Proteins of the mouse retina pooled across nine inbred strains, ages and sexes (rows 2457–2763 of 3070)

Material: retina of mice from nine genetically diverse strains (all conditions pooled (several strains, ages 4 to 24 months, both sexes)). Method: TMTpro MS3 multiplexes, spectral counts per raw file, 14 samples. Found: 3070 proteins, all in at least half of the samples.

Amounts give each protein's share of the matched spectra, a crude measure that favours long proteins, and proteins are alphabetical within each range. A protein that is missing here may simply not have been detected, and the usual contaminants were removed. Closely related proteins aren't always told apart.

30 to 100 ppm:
Symbol	Protein name
A2m	Alpha-2-macroglobulin-P
Aacs	Acetoacetyl-CoA synthetase
Ablim2	Actin-binding LIM protein 2
Acot11	Acyl-coenzyme A thioesterase 11
Acsf3	Malonate--CoA ligase ACSF3, mitochondrial
Ahcyl2	Putative adenosylhomocysteinase 3
Akt1	RAC-alpha serine/threonine-protein kinase
Aldh16a1	Aldehyde dehydrogenase family 16 member A1
Aldh1a7	Aldehyde dehydrogenase, cytosolic 1
Alpl	Alkaline phosphatase, tissue-nonspecific isozyme
Amer2	APC membrane recruitment protein 2
Anapc1	Anaphase-promoting complex subunit 1
Ank1	Ankyrin-1
Ankhd1	Ankyrin repeat and KH domain containing 1
Arfip2	Arfaptin-2
Arhgap10	Rho GTPase-activating protein 10
Arhgef9	Rho guanine nucleotide exchange factor 9
Armc8	Armadillo repeat-containing protein 8
Arxes1	Adipocyte-related X-chromosome expressed sequence 1
Asb13	Ankyrin repeat and SOCS box protein 13
Ascc3	Activating signal cointegrator 1 complex subunit 3
Atl2	Atlastin-2
Atp8a2	Phospholipid-transporting ATPase IB
Atpaf1	ATP synthase mitochondrial F1 complex assembly factor 1
Bcam	Basal cell adhesion molecule
Bpgm	Bisphosphoglycerate mutase
Brsk2	Serine/threonine-protein kinase BRSK2
Btf3	Transcription factor BTF3
Bzw1	eIF5-mimic protein 2
C2cd6	Cation channel sperm-associated targeting subunit tau
Ca3	Carbonic anhydrase 3
Ca8	Carbonic anhydrase-related protein
Cabp4	Calcium-binding protein 4
Camsap1	Calmodulin-regulated spectrin-associated protein 1
Cap2	Adenylyl cyclase-associated protein 2
Cbr3	Carbonyl reductase [NADPH] 3
Cbx5	Chromobox protein homolog 5
Cbx8	Chromobox protein homolog 8
Cdc42bpb	Serine/threonine-protein kinase MRCK beta
Celf4	CUGBP Elav-like family member 4
Cggbp1	CGG triplet repeat-binding protein 1
Chmp1b1	Charged multivesicular body protein 1B1
Cntnap1	Contactin-associated protein 1
Commd3	COMM domain-containing protein 3
Cox6a1	Cytochrome c oxidase subunit 6A1, mitochondrial
Cpeb2	Cytoplasmic polyadenylation element-binding protein 2
Cpne1	Copine-1
Crat	Carnitine O-acetyltransferase
Crkl	Crk-like protein
Cryl1	Lambda-crystallin homolog
Csnk1g1	Casein kinase I isoform gamma-1
Csrp1	Cysteine and glycine-rich protein 1
Ctsz	Cathepsin Z
Cul9	Cullin-9
Cyb5b	Cytochrome b5 type B
Dbr1	Lariat debranching enzyme
Dhx30	ATP-dependent RNA helicase DHX30
Dhx36	ATP-dependent DNA/RNA helicase DHX36
Dmac2l	ATP synthase subunit s, mitochondrial
Dmtn	Dematin
Dnaja3	DnaJ homolog subfamily A member 3, mitochondrial
Dnajb4	DnaJ homolog subfamily B member 4
Eif2b2	Translation initiation factor eIF2B subunit beta
Eif2b4	Translation initiation factor eIF2B subunit delta
Elavl3	ELAV-like protein 3
Elmo2	Engulfment and cell motility protein 2
Elp1	Elongator complex protein 1
Endog	Endonuclease G, mitochondrial
Enpp5	Ectonucleotide pyrophosphatase/phosphodiesterase family member 5
Epb41l1	Band 4.1-like protein 1
Epb41l5	Band 4.1-like protein 5
Epha5	Ephrin type-A receptor 5
Eps15	Epidermal growth factor receptor substrate 15
Erap1	Endoplasmic reticulum aminopeptidase 1
Erbin	Erbin
Exosc9	Exosome complex component RRP45
F8a1	40-kDa huntingtin-associated protein
Fam20b	Glycosaminoglycan xylosylkinase
Fam234a	Protein FAM234A
Fam234b	Protein FAM234B
Fam91a1	Protein FAM91A1
Fcsk	L-fucose kinase
Fgf2	Fibroblast growth factor 2
Fkrp	Ribitol 5-phosphate transferase FKRP
Flii	Protein flightless-1 homolog
Fxr1	RNA-binding protein FXR1
Gabpa	GA-binding protein alpha chain
Gbf1	Golgi-specific brefeldin A-resistance guanine nucleotide exchange factor 1
Gid8	Glucose-induced degradation protein 8 homolog
Gosr2	Golgi SNAP receptor complex member 2
Gpatch8	G patch domain-containing protein 8
Gramd1b	Protein Aster-B
Gria3	Glutamate receptor 3
Grm6	Metabotropic glutamate receptor 6
Gtf2f1	General transcription factor IIF subunit 1
Gtf3c5	General transcription factor 3C polypeptide 5
Guca1b	Guanylyl cyclase-activating protein 2
Gucy1a2	Guanylate cyclase soluble subunit alpha-2
Gys1	Glycogen [starch] synthase, muscle
Hddc3	Guanosine-3',5'-bis(diphosphate) 3'-pyrophosphohydrolase MESH1
Herc3	Hect domain and RLD 3
Hip1r	Huntingtin-interacting protein 1-related protein
Homer1	Homer protein homolog 1
Hycc2	Hyccin 2
Igbp1	Immunoglobulin-binding protein 1
Ints4	Integrator complex subunit 4
Ints6	Integrator complex subunit 6
Itpr1	Inositol 1,4,5-trisphosphate-gated calcium channel ITPR1
Jam3	Junctional adhesion molecule C
Kcnv2	Potassium voltage-gated channel subfamily V member 2
Kctd12	BTB/POZ domain-containing protein KCTD12
Kctd8	BTB/POZ domain-containing protein KCTD8
Kdm5b	Lysine-specific demethylase 5B
Kdsr	3-ketodihydrosphingosine reductase
Klc1	Kinesin light chain 1
Kras	GTPase KRas
Lamp1	Lysosome-associated membrane glycoprotein 1
Lamtor1	Ragulator complex protein LAMTOR1
Lgals3	Galectin-3
Llgl2	LLGL scribble cell polarity complex component 2
Lrrc4b	Leucine-rich repeat-containing protein 4B
Magi1	Membrane-associated guanylate kinase, WW and PDZ domain-containing protein 1
Magt1	Dolichyl-diphosphooligosaccharide--protein glycosyltransferase subunit MAGT1
Map2k6	Dual specificity mitogen-activated protein kinase kinase 6
Mdga2	MAM domain-containing glycosylphosphatidylinositol anchor protein 2
Me3	NADP-dependent malic enzyme, mitochondrial
Methig1	Methyltransferase hypoxia inducible domain containing 1
Mfn2	Mitofusin-2
Mgst3	Glutathione S-transferase 3, mitochondrial
Mia2	Melanoma inhibitory activity protein 2
Mia3	Transport and Golgi organization protein 1 homolog
Micu3	Calcium uptake protein 3, mitochondrial
Mlec	Malectin
Mmut	Methylmalonyl-CoA mutase, mitochondrial
Mrps34	Small ribosomal subunit protein mS34
Mt-Cyb	Cytochrome b
Myl1	Myosin light chain 1/3, skeletal muscle isoform
Myo18a	Unconventional myosin-XVIIIa
Naa25	N-alpha-acetyltransferase 25, NatB auxiliary subunit
Naga	Alpha-N-acetylgalactosaminidase
Ncoa1	Nuclear receptor coactivator 1
Necab2	N-terminal EF-hand calcium-binding protein 2
Nedd4l	E3 ubiquitin-protein ligase NEDD4-like
Nek7	Serine/threonine-protein kinase Nek7
Nelfb	Negative elongation factor B
Neo1	Neogenin
Nfatc2ip	NFATC2-interacting protein
Nfs1	Cysteine desulfurase
Nfu1	NFU1 iron-sulfur cluster scaffold homolog, mitochondrial
Nfya	Nuclear transcription factor Y subunit alpha
Nhp2	H/ACA ribonucleoprotein complex subunit 2
Nipbl	Nipped-B-like protein
Nol7	U3 small nucleolar RNA-associated protein NOL7
Nolc1	Nucleolar and coiled-body phosphoprotein 1
Nrf1	Nuclear respiratory factor 1
Nsun2	RNA cytosine C(5)-methyltransferase NSUN2
Nub1	NEDD8 ultimate buster 1
Nudt16l1	Tudor-interacting repair regulator protein
Nudt3	Diphosphoinositol polyphosphate phosphohydrolase 1
Nup107	Nuclear pore complex protein Nup107
Nup160	Nuclear pore complex protein Nup160
Nxn	Nucleoredoxin
Os9	Protein OS-9
Osbpl6	Oxysterol-binding protein-related protein 6
Oscp1	Protein OSCP1
Osgep	tRNA N6-adenosine threonylcarbamoyltransferase
Otx2	Homeobox protein OTX2
Oxsr1	Serine/threonine-protein kinase OSR1
Pak3	Serine/threonine-protein kinase PAK 3
Pard6b	Partitioning defective 6 homolog beta
Pcid2	PCI domain-containing protein 2
Pcm1	Pericentriolar material 1 protein
Pcsk1n	ProSAAS
Pcyt1a	Choline-phosphate cytidylyltransferase A
Pdxdc1	Pyridoxal-dependent decarboxylase domain-containing protein 1
Pfdn2	Prefoldin subunit 2
Pik3ca	Phosphatidylinositol 4,5-bisphosphate 3-kinase catalytic subunit alpha isoform
Pin1	Peptidyl-prolyl cis-trans isomerase NIMA-interacting 1
Pip4k2c	Phosphatidylinositol 5-phosphate 4-kinase type-2 gamma
Pitpnb	Phosphatidylinositol transfer protein beta isoform
Plch2	1-phosphatidylinositol 4,5-bisphosphate phosphodiesterase eta-2
Plcxd3	PI-PLC X domain-containing protein 3
Pld3	5'-3' exonuclease PLD3
Plpp2	Phospholipid phosphatase 2
Ppil2	RING-type E3 ubiquitin-protein ligase PPIL2
Ppm1f	Protein phosphatase 1F
Ppp1r10	Serine/threonine-protein phosphatase 1 regulatory subunit 10
Ppp2r5a	Serine/threonine-protein phosphatase 2A 56 kDa regulatory subunit alpha isoform
Ppt1	Palmitoyl-protein thioesterase 1
Prkar1b	cAMP-dependent protein kinase type I-beta regulatory subunit
Prmt8	Protein arginine N-methyltransferase 8
Prodh	Proline dehydrogenase 1, mitochondrial
Prpf40a	Pre-mRNA-processing factor 40 homolog A
Prpf40b	Pre-mRNA-processing factor 40 homolog B
Prrc2a	Protein PRRC2A
Prxl2b	Prostamide/prostaglandin F synthase
Psmd14	26S proteasome non-ATPase regulatory subunit 14
Psmd9	26S proteasome non-ATPase regulatory subunit 9
Psmg2	Proteasome assembly chaperone 2
Ptdss2	Phosphatidylserine synthase 2
Pten	Phosphatidylinositol 3,4,5-trisphosphate 3-phosphatase and dual-specificity protein phosphatase PTEN
Ptpn23	Tyrosine-protein phosphatase non-receptor type 23
Ptpra	Receptor-type tyrosine-protein phosphatase alpha
Ptprf	Receptor-type tyrosine-protein phosphatase F
Pym1	Partner of Y14 and mago
Q3TVP0	High mobility group protein HMG-I/HMG-Y
Q91WE4	UPF0729 protein C18orf32 homolog
Rab11fip5	Rab11 family-interacting protein 5
Rab4a	Ras-related protein Rab-4A
Rabggtb	Geranylgeranyl transferase type-2 subunit beta
Rabif	Guanine nucleotide exchange factor MSS4
Rbbp7	Histone-binding protein RBBP7
Rbm28	RNA-binding protein 28
Rbm42	RNA-binding protein 42
Rbm4b	RNA-binding protein 4B
Rbm6	RNA binding motif protein 6
Rbx1	E3 ubiquitin-protein ligase RBX1
Rer1	Protein RER1
Rexo2	Oligoribonuclease, mitochondrial
Ric8b	Chaperone Ric-8B
Rigi	Antiviral innate immune response receptor RIG-I
Rims2	Regulating synaptic membrane exocytosis protein 2
Rit2	GTP-binding protein Rit2
Rnf20	E3 ubiquitin-protein ligase BRE1A
Rp1	Oxygen-regulated protein 1
Rpa3	Replication protein A 14 kDa subunit
Rpp30	Ribonuclease P protein subunit p30
Rptor	Regulatory-associated protein of mTOR
Rsf1	Remodeling and spacing factor 1
Rufy2	RUN and FYVE domain-containing protein 2
S100a1	Protein S100-A1
Samd14	Sterile alpha motif domain-containing protein 14
Samhd1	Deoxynucleoside triphosphate triphosphohydrolase SAMHD1
Scfd2	Sec1 family domain-containing protein 2
Sdk2	Protein sidekick-2
Sec16a	Protein transport protein Sec16A
Selenoh	Selenoprotein H
Sigmar1	Sigma non-opioid intracellular receptor 1
Slc27a4	Long-chain fatty acid transport protein 4
Slc4a8	Electroneutral sodium bicarbonate exchanger 1
Snrpd1	Small nuclear ribonucleoprotein Sm D1
Snx2	Sorting nexin-2
Snx5	Sorting nexin-5
Sorbs2	Sorbin and SH3 domain-containing protein 2
Sort1	Sortilin
Sphkap	A-kinase anchor protein SPHKAP
Spin1	Spindlin-1
Srcin1	SRC kinase signaling inhibitor 1
Srgap3	SLIT-ROBO Rho GTPase-activating protein 3
Ssbp1	Single-stranded DNA-binding protein, mitochondrial
Sumo2	Small ubiquitin-related modifier 2
Surf6	Surfeit locus protein 6
Tbcc	Tubulin-specific chaperone C
Tbl1xr1	F-box-like/WD repeat-containing protein TBL1XR1
Tbp	TATA-box-binding protein
Tceal3	Transcription elongation factor A protein-like 3
Terf2ip	Telomeric repeat-binding factor 2-interacting protein 1
Tfip11	Tuftelin-interacting protein 11
Tgoln1	Trans-Golgi network integral membrane protein 1
Thoc3	THO complex subunit 3
Thsd7a	Thrombospondin type-1 domain-containing protein 7A
Timm8b	Mitochondrial import inner membrane translocase subunit Tim8 B
Tkfc	Triokinase/FMN cyclase
Tm9sf3	Transmembrane 9 superfamily member 3
Tmsb10	Thymosin beta-10
Tmsb15l	Thymosin beta 15b like
Tnpo3	Transportin-3
Tns3	Tensin-3
Toe1	Target of EGR1 protein 1
Tollip	Toll-interacting protein
Tpm3	Tropomyosin alpha-3 chain
Tppp3	Tubulin polymerization-promoting protein family member 3
Trap1	Heat shock protein 75 kDa, mitochondrial
Trappc1	Trafficking protein particle complex subunit 1
Trappc9	Trafficking protein particle complex subunit 9
Trcg1	Taste receptor cell protein 1
Tsc22d2	TSC22 domain family protein 2
Tubg1	Tubulin gamma-1 chain
Tubgcp2	Gamma-tubulin complex component 2
Uaca	Uveal autoantigen with coiled-coil domains and ankyrin repeats
Uba5	Ubiquitin-like modifier-activating enzyme 5
Ube2e3	Ubiquitin-conjugating enzyme E2 E3
Ube2v1	Ubiquitin-conjugating enzyme E2 variant 1
Ube2z	Ubiquitin-conjugating enzyme E2 Z
Ubqln1	Ubiquilin-1
Umps	Uridine 5'-monophosphate synthase
Unc45a	Protein unc-45 homolog A
Usp15	Ubiquitin carboxyl-terminal hydrolase 15
Utrn	Utrophin
Vcpip1	Deubiquitinating protein VCPIP1
Vps11	Vacuolar protein sorting-associated protein 11 homolog
Vrk3	Serine/threonine-protein kinase VRK3
Wapl	Wings apart-like protein homolog
Washc2	WASH complex subunit 2
Wdr11	WD repeat-containing protein 11
Wdr44	WD repeat-containing protein 44
Wdr5	WD repeat-containing protein 5
Ykt6	Synaptobrevin homolog YKT6
Ylpm1	YLP motif-containing protein 1
Zc3h15	Zinc finger CCCH domain-containing protein 15
Zdhhc17	Palmitoyltransferase ZDHHC17
Zer1	Protein zer-1 homolog
Zmat2	Zinc finger matrin-type protein 2
Znf235	Zinc finger protein 235
Znf706	Zinc finger protein 706
Znfx1	NFX1-type zinc finger-containing protein 1
Zyx	Zyxin